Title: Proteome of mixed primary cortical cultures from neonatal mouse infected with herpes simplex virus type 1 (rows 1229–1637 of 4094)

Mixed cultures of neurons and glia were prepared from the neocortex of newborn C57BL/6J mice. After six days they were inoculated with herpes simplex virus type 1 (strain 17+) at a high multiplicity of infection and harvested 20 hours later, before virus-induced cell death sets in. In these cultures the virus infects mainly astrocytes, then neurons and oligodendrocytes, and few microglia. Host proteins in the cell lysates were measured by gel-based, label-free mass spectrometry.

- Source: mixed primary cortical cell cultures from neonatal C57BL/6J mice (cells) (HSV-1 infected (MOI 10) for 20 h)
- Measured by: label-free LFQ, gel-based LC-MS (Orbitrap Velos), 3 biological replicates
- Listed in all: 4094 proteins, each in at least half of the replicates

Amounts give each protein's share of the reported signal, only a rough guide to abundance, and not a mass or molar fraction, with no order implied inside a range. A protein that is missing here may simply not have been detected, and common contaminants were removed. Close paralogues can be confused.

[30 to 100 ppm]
- Abcb6 – ATP-binding cassette sub-family B member 6
- Abhd12 – Lysophosphatidylserine lipase ABHD12
- Acin1 – Apoptotic chromatin condensation inducer in the nucleus
- Acot13 – Acyl-coenzyme A thioesterase 13
- Acot2 – Acyl-coenzyme A thioesterase 2, mitochondrial
- Acyp1 – Acylphosphatase-1
- Add2 – Beta-adducin
- Adk – Adenosine kinase
- Adpgk – ADP-dependent glucokinase
- Adprs – ADP-ribosylhydrolase ARH3
- Ahcyl1 – S-adenosylhomocysteine hydrolase-like protein 1
- Ak1 – Adenylate kinase isoenzyme 1
- Ampd3 – AMP deaminase 3
- Anxa4 – Annexin A4
- Ap3b2 – AP-3 complex subunit beta-2
- Ap3d1 – AP-3 complex subunit delta-1
- Apool – MICOS complex subunit Mic27
- Appl1 – DCC-interacting protein 13-alpha
- Arhgef7 – Rho guanine nucleotide exchange factor 7
- Arpc5l – Actin-related protein 2/3 complex subunit 5-like protein
- Arsb – Arylsulfatase B
- Atat1 – Alpha-tubulin N-acetyltransferase 1
- Atp5mc1/Atp5mc3/Atp5mc2 – ATP synthase F(0) complex subunit C1, mitochondrial
- Atp5mk – ATP synthase F(0) complex subunit k, mitochondrial
- Atp6v0c – V-type proton ATPase 16 kDa proteolipid subunit c
- Atp6v1g1 – V-type proton ATPase subunit G 1
- Atp8a1 – Phospholipid-transporting ATPase IA
- Bcl2l13 – Bcl-2-like protein 13
- Bpnt2 – Golgi-resident adenosine 3',5'-bisphosphate 3'-phosphatase
- Brox – BRO1 domain-containing protein BROX
- Btf3l4 – Transcription factor BTF3 homolog 4
- Cadm4 – Cell adhesion molecule 4
- Cadps – Calcium-dependent secretion activator 1
- Carhsp1 – Calcium-regulated heat stable protein 1
- Cask – Peripheral plasma membrane protein CASK
- Ccdc88a – Girdin
- Cd200 – OX-2 membrane glycoprotein
- Cd47 – Leukocyte surface antigen CD47
- Cdc23 – Cell division cycle protein 23 homolog
- Cdk1 – Cyclin-dependent kinase 1
- Cds2 – Phosphatidate cytidylyltransferase 2
- Chchd3 – MICOS complex subunit Mic19
- Chl1 – Neural cell adhesion molecule L1-like protein
- Ckmt1 – Creatine kinase U-type, mitochondrial
- Clpx – ATP-dependent clpX-like chaperone, mitochondrial
- Cltb – Clathrin light chain B
- Cmas – N-acylneuraminate cytidylyltransferase
- Cmpk2 – UMP-CMP kinase 2, mitochondrial
- Cnp – 2',3'-cyclic-nucleotide 3'-phosphodiesterase
- Cntn1 – Contactin-1
- Coasy – Bifunctional coenzyme A synthase
- Copg2 – Coatomer subunit gamma-2
- Cops6 – COP9 signalosome complex subunit 6
- Cops7a – COP9 signalosome complex subunit 7a
- Cops7b – COP9 signalosome complex subunit 7b
- Cops8 – COP9 signalosome complex subunit 8
- Coq9 – Ubiquinone biosynthesis protein COQ9, mitochondrial
- Cox7b – Cytochrome c oxidase subunit 7B, mitochondrial
- Cpe – Carboxypeptidase E
- Cpne1 – Copine-1
- Cpsf7 – Cleavage and polyadenylation specificity factor subunit 7
- Cpt1a – Carnitine O-palmitoyltransferase 1, liver isoform
- Crat – Carnitine O-acetyltransferase
- Crocc – Rootletin
- Cryz – Quinone oxidoreductase
- Cryzl1 – Quinone oxidoreductase-like protein 1
- Csk – Tyrosine-protein kinase CSK
- Csnk2a2 – Casein kinase II subunit alpha'
- Cstf1 – Cleavage stimulation factor subunit 1
- Cstf3 – Cleavage stimulation factor subunit 3
- Ctnna1 – Catenin alpha-1
- Ctsz – Cathepsin Z
- Cul5 – Cullin-5
- Dbnl – Drebrin-like protein
- Ddx46 – Probable ATP-dependent RNA helicase DDX46
- Dek – Protein DEK
- Dhrs4 – Dehydrogenase/reductase SDR family member 4
- Dnajc3 – DnaJ homolog subfamily C member 3
- Dnajc7 – DnaJ homolog subfamily C member 7
- Dnmt1 – DNA (cytosine-5)-methyltransferase 1
- Dock7 – Dedicator of cytokinesis protein 7
- Dpp6 – A-type potassium channel modulatory protein DPP6
- Drg1 – Developmentally-regulated GTP-binding protein 1
- Drg2 – Developmentally-regulated GTP-binding protein 2
- Dst – Dystonin
- Dync1li2 – Cytoplasmic dynein 1 light intermediate chain 2
- Eef1a2 – Elongation factor 1-alpha 2
- Ehd1 – EH domain-containing protein 1
- Eif2a – Eukaryotic translation initiation factor 2A
- Eif2s2 – Eukaryotic translation initiation factor 2 subunit 2
- Eif4b – Eukaryotic translation initiation factor 4B
- Eif4h – Eukaryotic translation initiation factor 4H
- Eif5 – Eukaryotic translation initiation factor 5
- Eif5b – Eukaryotic translation initiation factor 5B
- Elac2 – Zinc phosphodiesterase ELAC protein 2
- Elp1 – Elongator complex protein 1
- Elp3 – Elongator complex protein 3
- Emc7 – Endoplasmic reticulum membrane protein complex subunit 7
- Entpd2 – Ectonucleoside triphosphate diphosphohydrolase 2
- Epb41l2 – Band 4.1-like protein 2
- Eppk1 – Epiplakin
- Eps15l1 – Epidermal growth factor receptor substrate 15-like 1
- Erg28 – Ergosterol biosynthetic protein 28 homolog
- Ermp1 – Endoplasmic reticulum metallopeptidase 1
- Ethe1 – Persulfide dioxygenase ETHE1, mitochondrial
- Extl2 – Exostosin-like 2
- Fabp3 – Fatty acid-binding protein, heart
- Fam234b – Protein FAM234B
- Fermt2 – Fermitin family homolog 2
- Fhl1 – Four and a half LIM domains protein 1
- Fxyd6 – FXYD domain-containing ion transport regulator 6
- Gaa – Lysosomal alpha-glucosidase
- Galnt2 – Polypeptide N-acetylgalactosaminyltransferase 2
- Gatd1 – Glutamine amidotransferase-like class 1 domain-containing protein 1
- Gatm – Glycine amidinotransferase, mitochondrial
- Gbe1 – 1,4-alpha-glucan-branching enzyme
- Gclm – Glutamate--cysteine ligase regulatory subunit
- Gdap1 – Ganglioside-induced differentiation-associated protein 1
- Gde1 – Glycerophosphodiester phosphodiesterase 1
- Glrx – Glutaredoxin-1
- Gltp – Glycolipid transfer protein
- Glyr1 – Cytokine-like nuclear factor N-PAC
- Gna11 – Guanine nucleotide-binding protein subunit alpha-11
- Gna13 – Guanine nucleotide-binding protein subunit alpha-13
- Gnai1 – Guanine nucleotide-binding protein G(i) subunit alpha-1
- Gnai3 – Guanine nucleotide-binding protein G(i) subunit alpha-3
- Gnpda1 – Glucosamine-6-phosphate deaminase 1
- Golgb1 – Golgin B1
- Golm2 – Protein GOLM2
- Gorasp2 – Golgi reassembly-stacking protein 2
- Gpd1 – Glycerol-3-phosphate dehydrogenase [NAD(+)], cytoplasmic
- Gpd1l – Glycerol-3-phosphate dehydrogenase 1-like protein
- Gpx4 – Phospholipid hydroperoxide glutathione peroxidase GPX4
- Grhpr – Glyoxylate reductase/hydroxypyruvate reductase
- Gria2 – Glutamate receptor 2
- Gsk3b – Glycogen synthase kinase-3 beta
- Gss – Glutathione synthetase
- Guk1 – Guanylate kinase
- Gusb – Beta-glucuronidase
- H1f10 – H1 histone family, member X
- Hdlbp – Vigilin
- Hexb – Beta-hexosaminidase subunit beta
- Hip1 – Huntingtin-interacting protein 1
- Hmbs – Porphobilinogen deaminase
- Hmgn5 – High mobility group nucleosome-binding domain-containing protein 5
- Hmox1 – Heme oxygenase 1
- Hnrnph2 – Heterogeneous nuclear ribonucleoprotein H2
- Hprt1 – Hypoxanthine-guanine phosphoribosyltransferase
- Hspa13 – Heat shock 70 kDa protein 13
- Hspbp1 – Hsp70-binding protein 1
- Isyna1 – Inositol-3-phosphate synthase 1
- Itgav – Integrin alpha-V
- Itpa – Inosine triphosphate pyrophosphatase
- Jup – Junction plakoglobin
- Kiaa1549 – UPF0606 protein KIAA1549
- Kif2a – Kinesin-like protein KIF2A
- Kras – GTPase KRas
- Lamtor1 – Ragulator complex protein LAMTOR1
- Lancl1 – Glutathione S-transferase LANCL1
- Lasp1 – LIM and SH3 domain protein 1
- Lgals3 – Galectin-3
- Lin7c – Protein lin-7 homolog C
- Lman2l – VIP36-like protein
- Lsm12 – Protein LSM12
- Lsm4 – U6 snRNA-associated Sm-like protein LSm4
- Lsm6 – U6 snRNA-associated Sm-like protein LSm6
- Luc7l – Putative RNA-binding protein Luc7-like 1
- Lypla1 – Acyl-protein thioesterase 1
- Lzic – Protein LZIC
- Man2b2 – Epididymis-specific alpha-mannosidase
- Map1a – Microtubule-associated protein 1A
- Map1lc3a – Microtubule-associated protein 1 light chain 3 alpha
- Map4k4/Mink1 – Mitogen-activated protein kinase kinase kinase kinase 4
- Mapk8ip3 – C-Jun-amino-terminal kinase-interacting protein 3
- Mapre2 – Microtubule-associated protein RP/EB family member 2
- Mat2b – Methionine adenosyltransferase 2 subunit beta
- Mccc1 – Methylcrotonoyl-CoA carboxylase subunit alpha, mitochondrial
- Mcts1 – Malignant T-cell-amplified sequence 1
- Me2 – NAD-dependent malic enzyme, mitochondrial
- Mecp2 – Methyl-CpG-binding protein 2
- Mff – Mitochondrial fission factor
- Mob4 – MOB-like protein phocein
- Mpc2 – Mitochondrial pyruvate carrier 2
- Mrpl19 – Large ribosomal subunit protein bL19m
- Mrps22 – Small ribosomal subunit protein mS22
- Mrps27 – Small ribosomal subunit protein mS27
- Msh2 – DNA mismatch repair protein Msh2
- Mt3 – Metallothionein-3
- Mta1 – Metastasis-associated protein MTA1
- Mta2 – Metastasis-associated protein MTA2
- Mtch1 – Mitochondrial carrier homolog 1
- Mtnd1 – NADH-ubiquinone oxidoreductase chain 1
- Mtnd4 – NADH-ubiquinone oxidoreductase chain 4
- Mtx2 – Metaxin-2
- Myef2 – Myelin expression factor 2
- Naa25 – N-alpha-acetyltransferase 25, NatB auxiliary subunit
- Naa50 – N-alpha-acetyltransferase 50
- Nae1 – NEDD8-activating enzyme E1 regulatory subunit
- Naglu – Alpha-N-acetylglucosaminidase
- Naxd – ATP-dependent (S)-NAD(P)H-hydrate dehydratase
- Ncald – Neurocalcin-delta
- Nceh1 – Neutral cholesterol ester hydrolase 1
- Ncln – BOS complex subunit NCLN
- Ncoa5 – Nuclear receptor coactivator 5
- Ndufb9 – NADH dehydrogenase [ubiquinone] 1 beta subcomplex subunit 9
- Ndufc2 – NADH dehydrogenase [ubiquinone] 1 subunit C2
- Ndufs4 – NADH dehydrogenase [ubiquinone] iron-sulfur protein 4, mitochondrial
- Ndufs5 – NADH dehydrogenase [ubiquinone] iron-sulfur protein 5
- Ndufs7 – NADH dehydrogenase [ubiquinone] iron-sulfur protein 7, mitochondrial
- Ndufs8 – NADH dehydrogenase [ubiquinone] iron-sulfur protein 8, mitochondrial
- Nedd8 – Ubiquitin-like protein NEDD8
- Nfib – Nuclear factor 1 B-type
- Nfu1 – NFU1 iron-sulfur cluster scaffold homolog, mitochondrial
- Nif3l1 – NIF3-like protein 1
- Nmral1 – NmrA-like family domain-containing protein 1
- Nmt1 – Glycylpeptide N-tetradecanoyltransferase 1
- Nmt2 – Glycylpeptide N-tetradecanoyltransferase 2
- Nploc4 – Nuclear protein localization protein 4 homolog
- Nqo1 – NAD(P)H dehydrogenase [quinone] 1
- Nqo2 – Ribosyldihydronicotinamide dehydrogenase [quinone]
- Nrbp1 – Nuclear receptor-binding protein
- Nt5c – 5'(3')-deoxyribonucleotidase, cytosolic type
- Nt5c2 – Cytosolic purine 5'-nucleotidase
- Nudt16l1 – Tudor-interacting repair regulator protein
- Nudt2 – Bis(5'-nucleosyl)-tetraphosphatase [asymmetrical]
- Oga – Protein O-GlcNAcase
- Opa1 – Dynamin-like GTPase OPA1, mitochondrial
- Opcml – Opioid binding protein/cell adhesion molecule-like
- Osgep – tRNA N6-adenosine threonylcarbamoyltransferase
- Pabpc4 – Polyadenylate-binding protein
- Pabpn1 – Polyadenylate-binding protein 2
- Pak2 – Serine/threonine-protein kinase PAK 2
- Palld – Palladin
- Papss1 – Bifunctional 3'-phosphoadenosine 5'-phosphosulfate synthase 1
- Pbdc1 – Protein PBDC1
- Pbk – Lymphokine-activated killer T-cell-originated protein kinase
- Pdap1 – 28 kDa heat- and acid-stable phosphoprotein
- Pdcd5 – Programmed cell death protein 5
- Pdcd6ip – Programmed cell death 6-interacting protein
- Pds5b – Sister chromatid cohesion protein PDS5 homolog B
- Pdxdc1 – Pyridoxal-dependent decarboxylase domain-containing protein 1
- Pepd – Xaa-Pro dipeptidase
- Pfdn4 – Prefoldin subunit 4
- Pfdn5 – Prefoldin subunit 5
- Pfkl – ATP-dependent 6-phosphofructokinase, liver type
- Pfkp – ATP-dependent 6-phosphofructokinase, platelet type
- Pgap1 – GPI inositol-deacylase
- Pgrmc2 – Membrane-associated progesterone receptor component 2
- Phyhipl – Phytanoyl-CoA hydroxylase-interacting protein-like
- Pip4k2b – Phosphatidylinositol 5-phosphate 4-kinase type-2 beta
- Pla2g15 – Lysosomal phospholipase A and acyltransferase
- Plbd2 – Putative phospholipase B-like 2
- Plpbp – Pyridoxal phosphate homeostasis protein
- Pnpt1 – Polyribonucleotide nucleotidyltransferase 1, mitochondrial
- Polr2a – DNA-directed RNA polymerase II subunit RPB1
- Polr2b – DNA-directed RNA polymerase II subunit RPB2
- Polr2h – DNA-directed RNA polymerases I, II, and III subunit RPABC3
- Ppa2 – Inorganic pyrophosphatase 2, mitochondrial
- Ppic – Peptidyl-prolyl cis-trans isomerase C
- Ppm1g – Protein phosphatase 1G
- Ppme1 – Protein phosphatase methylesterase 1
- Ppp2r5d – Serine/threonine-protein phosphatase 2A 56 kDa regulatory subunit
- Ppp4c – Serine/threonine-protein phosphatase 4 catalytic subunit
- Ppp6r3 – Serine/threonine-protein phosphatase 6 regulatory subunit 3
- Ppt1 – Palmitoyl-protein thioesterase 1
- Prkar1a – cAMP-dependent protein kinase type I-alpha regulatory subunit
- Prkar2a – cAMP-dependent protein kinase type II-alpha regulatory subunit
- Prpf40a – Pre-mRNA-processing factor 40 homolog A
- Prpf6 – Pre-mRNA-processing factor 6
- Prpsap2 – Phosphoribosyl pyrophosphate synthase-associated protein 2
- Prxl2a – Peroxiredoxin-like 2A
- Ptcd3 – Small ribosomal subunit protein mS39
- Ptges2 – Prostaglandin E synthase 2
- Ptgr1 – Prostaglandin reductase 1
- Ptpn23 – Tyrosine-protein phosphatase non-receptor type 23
- Pycr2 – Pyrroline-5-carboxylate reductase 2
- Pycr3 – Pyrroline-5-carboxylate reductase 3
- Q91V76 – Ester hydrolase C11orf54 homolog
- Rab1b – Ras-related protein Rab-1B
- Rab21 – Ras-related protein Rab-21
- Rab3a – Ras-related protein Rab-3A
- Rab6b – Ras-related protein Rab-6B
- Rabep1 – Rab GTPase-binding effector protein 1
- Rae1 – mRNA export factor
- Ralb – Ras-related protein Ral-B
- Rbp1 – Retinol-binding protein 1
- Rcn2 – Reticulocalbin-2
- Relch – RAB11-binding protein RELCH
- Rer1 – Protein RER1
- Rexo2 – Oligoribonuclease, mitochondrial
- Rnmt – mRNA cap guanine-N(7) methyltransferase
- RO60 – RNA-binding protein Ro60
- Rpa1 – Replication protein A 70 kDa DNA-binding subunit
- Rpl21 – Large ribosomal subunit protein eL21
- Rpl23a – Large ribosomal subunit protein uL23
- Rpl26 – Large ribosomal subunit protein uL24
- Rpl27a – Large ribosomal subunit protein uL15
- Rpl32 – Large ribosomal subunit protein eL32
- Rpl34 – Large ribosomal subunit protein eL34
- Rpl36 – Large ribosomal subunit protein eL36
- Rpl37a – Large ribosomal subunit protein eL43
- Rps15 – Small ribosomal subunit protein uS19
- Rps19 – Small ribosomal subunit protein eS19
- Rragc/Rragd – Ras-related GTP-binding protein C
- Rsf1 – Remodeling and spacing factor 1
- S100a6 – Protein S100-A6
- Sacm1l – Phosphatidylinositol-3-phosphatase SAC1
- Safb – Scaffold attachment factor B1
- Sar1b – Small COPII coat GTPase SAR1B
- Sardh – Sarcosine dehydrogenase, mitochondrial
- Sarnp – SAP domain-containing ribonucleoprotein
- Sccpdh – Saccharopine dehydrogenase-like oxidoreductase
- Scfd1 – Sec1 family domain-containing protein 1
- Sdf2 – Stromal cell-derived factor 2
- Sec23b – Protein transport protein Sec23B
- Sec23ip – SEC23-interacting protein
- Sec61a1 – Protein transport protein Sec61 subunit alpha isoform 1
- Sec63 – Translocation protein SEC63 homolog
- Sel1l – Protein sel-1 homolog 1
- Serpinb6 – Serpin B6
- Sf1 – Splicing factor 1
- Sf3b4 – Splicing factor 3B subunit 4
- Shtn1 – Shootin-1
- Skic8 – Superkiller complex protein 8
- Slc25a10 – Mitochondrial dicarboxylate carrier
- Slc25a20 – Mitochondrial carnitine/acylcarnitine carrier protein
- Smarcb1 – SWI/SNF-related matrix-associated actin-dependent regulator of chromatin subfamily B member 1
- Smarcc1 – SWI/SNF complex subunit SMARCC1
- Smarcd1 – SWI/SNF-related matrix-associated actin-dependent regulator of chromatin subfamily D member 1
- Smarce1 – SWI/SNF-related matrix-associated actin-dependent regulator of chromatin subfamily E member 1
- Smu1 – WD40 repeat-containing protein SMU1
- Snrnp40 – U5 small nuclear ribonucleoprotein 40 kDa protein
- Snrpb2 – U2 small nuclear ribonucleoprotein B''
- Snw1 – SNW domain-containing protein 1
- Snx1 – Sorting nexin-1
- Snx12 – Sorting nexin-12
- Snx27 – Sorting nexin-27
- Snx3 – Sorting nexin-3
- Snx6 – Sorting nexin-6
- Sorl1 – Sortilin-related receptor
- Spcs2 – Signal peptidase complex subunit 2
- Srgap3 – SLIT-ROBO Rho GTPase-activating protein 3
- Srp54 – Signal recognition particle subunit SRP54
- Srp68 – Signal recognition particle subunit SRP68
- Srp72 – Signal recognition particle subunit SRP72
- Srrt – Serrate RNA effector molecule homolog
- Srsf10 – Serine/arginine-rich splicing factor 10
- Srsf6 – Serine/arginine-rich splicing factor 6
- Stat3 – Signal transducer and activator of transcription 3
- Strn3 – Striatin-3
- Strn4 – Striatin-4
- Stt3a – Dolichyl-diphosphooligosaccharide--protein glycosyltransferase subunit STT3A
- Stx7 – Syntaxin-7
- Sub1 – Activated RNA polymerase II transcriptional coactivator p15
- Supt5h – Transcription elongation factor SPT5
- Supt6h – Transcription elongation factor SPT6
- Sv2a – Synaptic vesicle glycoprotein 2A
- Syp – Synaptophysin
- Tcea1 – Transcription elongation factor A protein 1
- Tfam – Transcription factor A, mitochondrial
- Thoc6 – THO complex subunit 6 homolog
- Thumpd1 – THUMP domain-containing protein 1
- Timm13 – Mitochondrial import inner membrane translocase subunit Tim13
- Timm50 – Mitochondrial import inner membrane translocase subunit TIM50
- Timm8a1 – Mitochondrial import inner membrane translocase subunit Tim8 A
- Tjp1 – Tight junction protein 1
- Tjp2 – Tight junction protein 2
- Tln2 – Talin-2
- Tm9sf4 – Transmembrane 9 superfamily member 4
- Tmco1 – Calcium load-activated calcium channel
- Tmem109 – Voltage-gated monoatomic cation channel TMEM109
- Tmem256 – Transmembrane protein 256
- Tmem65 – Transmembrane protein 65
- Tmx4 – Thioredoxin-related transmembrane protein 4
- Tollip – Toll-interacting protein
- Tomm22 – Mitochondrial import receptor subunit TOM22 homolog
- Tomm70 – Mitochondrial import receptor subunit TOM70
- Tp53bp1 – TP53-binding protein 1
- Tpm1 – Tropomyosin alpha-1 chain
- Tpp1 – Tripeptidyl-peptidase 1
- Tra2a – Transformer-2 protein homolog alpha
- Trappc3 – Trafficking protein particle complex subunit 3
- Tsg101 – Tumor susceptibility gene 101 protein
- Tspan3 – Tetraspanin-3
- Tubb6 – Tubulin beta-6 chain
- Tusc3 – Dolichyl-diphosphooligosaccharide--protein glycosyltransferase subunit TUSC3
- Twf2 – Twinfilin-2
- Txndc17 – Thioredoxin domain-containing protein 17
- Txnrd2 – Thioredoxin reductase 2, mitochondrial
- U2af1 – Splicing factor U2AF 35 kDa subunit
- U2surp – U2 snRNP-associated SURP motif-containing protein
- Uba3 – NEDD8-activating enzyme E1 catalytic subunit
- Ube2i – SUMO-conjugating enzyme UBC9
- Ube2v1 – Ubiquitin-conjugating enzyme E2 variant 1
- Ubl4a – Ubiquitin-like protein 4A
- Ubr4 – E3 ubiquitin-protein ligase UBR4
- Ufc1 – Ubiquitin-fold modifier-conjugating enzyme 1
- Uqcrh – Cytochrome b-c1 complex subunit 6, mitochondrial
- Usp7 – Ubiquitin carboxyl-terminal hydrolase 7
- Vapb – Vesicle-associated membrane protein-associated protein B
- Vps45 – Vacuolar protein sorting-associated protein 45
- Wbp2 – WW domain-binding protein 2
- Wdr47 – WD repeat-containing protein 47
- Wdr5 – WD repeat-containing protein 5
- Wdr82 – WD repeat-containing protein 82
- Xpo7 – Exportin-7
- Ythdf2 – YTH domain-containing family protein 2
- Zfr – Zinc finger RNA-binding protein
- Znf207 – BUB3-interacting and GLEBS motif-containing protein ZNF207